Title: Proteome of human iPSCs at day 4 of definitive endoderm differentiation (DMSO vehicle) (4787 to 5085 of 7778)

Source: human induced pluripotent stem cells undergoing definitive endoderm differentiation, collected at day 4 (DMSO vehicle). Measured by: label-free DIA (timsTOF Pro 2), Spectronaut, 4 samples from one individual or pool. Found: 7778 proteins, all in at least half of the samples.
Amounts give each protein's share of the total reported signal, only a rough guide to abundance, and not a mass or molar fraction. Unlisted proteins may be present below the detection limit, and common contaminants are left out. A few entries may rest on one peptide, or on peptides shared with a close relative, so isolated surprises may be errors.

gene_name	share (ppm)	detected_in
ANKLE1	28	4/4
GRK3	28	4/4
MYBL2	28	3/4
TRAPPC13	28	4/4
PRKX	28	4/4
PLEKHO2	28	4/4
CD200	27	4/4
FAM114A1	27	4/4
RGP1	27	4/4
METTL2A	27	4/4
ZMIZ1	27	4/4
CTCF	27	4/4
TMEM192	27	4/4
MSANTD2	27	4/4
MAIP1	27	4/4
CBR4	27	4/4
HDAC6	27	4/4
GAN	27	4/4
HMMR	27	4/4
CASP9	27	4/4
TWF1	27	4/4
SBNO2	27	4/4
HELB	27	4/4
COL5A1	27	4/4
NDUFAF4	27	4/4
CDC6	27	4/4
BTBD2	27	4/4
KIAA0930	27	4/4
HLCS	27	4/4
BIRC5	27	4/4
DNAJB4	27	4/4
HOMER1	27	4/4
MGAT1	27	4/4
MAP2K3	27	4/4
NMT2	27	4/4
SLC22A4	27	4/4
THNSL1	27	4/4
NEK7	27	4/4
PACSIN1	27	4/4
VARS2	27	4/4
GPATCH4	27	4/4
ZMAT2	27	4/4
APBB1	27	4/4
TANGO6	27	4/4
ACAD10	27	4/4
MASTL	27	4/4
PPDPF	27	4/4
TUT1	27	4/4
KCT2	27	4/4
OCRL	27	4/4
ERO1B	27	4/4
HAS2	27	4/4
YEATS2	27	4/4
ETHE1	27	4/4
HTATIP2	27	4/4
ACAA1	27	4/4
DNA2	27	4/4
LRRC20	27	4/4
TIMELESS	27	4/4
PLPPR3	27	4/4
POLE4	27	4/4
PDSS2	27	4/4
BRAF	27	4/4
OTUD6B	27	4/4
CHMP2B	27	4/4
AMACR	27	4/4
FHL1	27	4/4
ZNF268	27	4/4
GBA2	27	4/4
RAD51	27	4/4
RAB2B	27	4/4
BOK	27	3/4
CIAO3	27	4/4
INO80C	27	4/4
MRPL27	27	4/4
ERGIC2	27	4/4
GOPC	27	4/4
AKT1S1	27	4/4
YIF1B	27	4/4
TARBP2	27	4/4
KIRREL1	27	4/4
RAB35	27	4/4
HIGD1A	27	4/4
PIP4K2B	27	4/4
GLB1L	27	4/4
WDR13	27	4/4
TGFB1	27	4/4
TERF2	27	4/4
INTS2	27	4/4
MRPL21	27	4/4
PCMTD2	27	4/4
IPO11	27	4/4
COIL	27	4/4
CSNK1D	27	4/4
MPZL1	27	4/4
GALNS	27	4/4
NEB	27	4/4
CMIP	27	4/4
ZFYVE1	27	4/4
PHAF1	27	4/4
NCOR2	27	4/4
AJUBA	27	4/4
CDCA8	27	4/4
SUCLG1	27	4/4
CEP97	27	4/4
P0DOX5	27	4/4
RFX1	27	4/4
NUP42	27	4/4
SUPT3H	27	4/4
TTK	27	4/4
JPH1	27	3/4
KIF15	27	4/4
SELENOK	27	4/4
BIRC3	27	4/4
NXF1	27	4/4
FUNDC2	27	4/4
PDCD7	27	4/4
ALG6	27	4/4
PLD2	27	4/4
HSD17B11	27	4/4
KDM2A	26	4/4
EEF1AKMT1	26	3/4
SVBP	26	4/4
RAB11A	26	4/4
TOMM7	26	4/4
TBC1D5	26	4/4
CDC42BPA	26	4/4
FECH	26	4/4
NEXN	26	4/4
CAV3/CAV1	26	4/4
KDM4C	26	3/4
CCNK	26	4/4
BICRA	26	4/4
MLST8	26	4/4
ARL4D	26	4/4
NOCT	26	4/4
TAF6	26	4/4
FXN	26	4/4
MAN2A2	26	4/4
NSUN5	26	4/4
NOL4	26	4/4
SULF2	26	4/4
RAB6B	26	4/4
TRMT1L	26	4/4
TMEM132A	26	4/4
ABCD4	26	4/4
DBT	26	4/4
RPF2	26	4/4
PI4K2A	26	4/4
TOR1AIP2	26	4/4
PEX3	26	4/4
ERGIC1	26	4/4
DAGLB	26	4/4
ZGPAT	26	4/4
FRMD8	26	4/4
MSTO1	26	4/4
NDOR1	26	4/4
COMMD5	26	4/4
WASHC2A	26	4/4
ERI3	26	4/4
UQCRH	26	4/4
SCPEP1	26	4/4
COQ7	26	4/4
CCND2	26	4/4
TMX3	26	4/4
USP46	26	4/4
CMTM6	26	4/4
KBTBD11	26	4/4
ME1	26	4/4
SLC9A1	26	4/4
COX7A2L	26	4/4
FAM32A	26	4/4
KDM1B	26	4/4
RAB19	26	4/4
DNAJB2	26	4/4
PIK3CB	26	4/4
MRPL52	26	4/4
DAB2IP	26	4/4
NCOA5	26	4/4
MAGI1	26	4/4
ANAPC5	26	4/4
NLGN4X	26	4/4
RPF1	26	4/4
GGNBP2	26	4/4
MIER1	26	4/4
MYO5B	26	4/4
MPDZ	26	4/4
MTARC1	26	4/4
PPP2R2D	26	4/4
TAF8	26	4/4
ITCH	26	4/4
MAP3K20	26	4/4
LACTB2	26	4/4
SEMA3E	26	4/4
PTDSS2	26	4/4
PRAF2	26	4/4
ASAP2	26	4/4
POLE3	26	4/4
PCDH1	26	4/4
EIF4ENIF1	26	4/4
ARL6IP4	26	4/4
DAPK3	26	4/4
CDC25C	26	4/4
ZCCHC7	26	4/4
ACTR5	26	4/4
ABLIM1	26	4/4
GATAD1	26	4/4
MAST3	26	4/4
SDF4	26	4/4
TEDC1	26	3/4
GDPD1	26	4/4
ZNF362	26	4/4
PLXNA4	26	4/4
RESF1	26	4/4
ADGRL2	26	4/4
MBD1	26	4/4
TMEM259	26	4/4
SYF2	26	4/4
ANKRD13A	26	4/4
USP3	26	4/4
KHDC4	26	4/4
CAND2	26	4/4
BRCC3	26	4/4
RYR2	26	4/4
PDLIM2	26	4/4
UPP1	26	4/4
MAPKAPK5	26	4/4
CRTC1	26	4/4
URM1	26	4/4
ZC3H7B	26	4/4
QRSL1	25	4/4
NUMB	25	4/4
SYVN1	25	4/4
MRPL47	25	4/4
SUGP1	25	4/4
TOP3A	25	4/4
GXYLT1	25	4/4
ANAPC7	25	4/4
HMGN1	25	4/4
ARHGEF10	25	4/4
XPA	25	4/4
WDR83	25	4/4
LINGO1	25	3/4
MAPK12	25	4/4
PCDHGA4	25	4/4
PAPOLG	25	4/4
BTBD10	25	4/4
TNFAIP8	25	4/4
HYPK	25	4/4
MIA2	25	4/4
CLK3	25	4/4
JMJD8	25	4/4
PASK	25	4/4
PPIL2	25	4/4
PACC1	25	4/4
PPIE	25	4/4
STAT5B	25	4/4
COQ5	25	4/4
TERF1	25	4/4
PITX1/PITX2	25	4/4
CIC	25	4/4
PSRC1	25	4/4
TJAP1	25	4/4
NOVA2	25	4/4
NRM	25	4/4
C1GALT1C1	25	4/4
ANO9	25	2/4
SMG9	25	4/4
TNK1	25	4/4
TMEM245	25	4/4
NABP2	25	4/4
TNRC6B	25	4/4
KAT6B	25	4/4
NSMCE2	25	4/4
IRAK1	25	4/4
CNNM3	25	4/4
FBXO22	25	4/4
KRI1	25	4/4
TMEM65	25	4/4
KLHL13	25	4/4
SPAG7	25	4/4
ID1	25	4/4
ASDURF	25	4/4
TMEM128	25	4/4
COX6A1	25	4/4
DNAL1	25	4/4
FKBP14	25	4/4
SESTD1	25	4/4
USE1	25	4/4
TMEM102	25	4/4
ARHGAP12	25	4/4
STAT3	25	4/4
GALT	25	4/4
NSUN4	25	4/4
CCNL2	25	4/4
ATPAF2	25	4/4
APEX2	25	4/4
TLK1	25	4/4
VPS41	25	4/4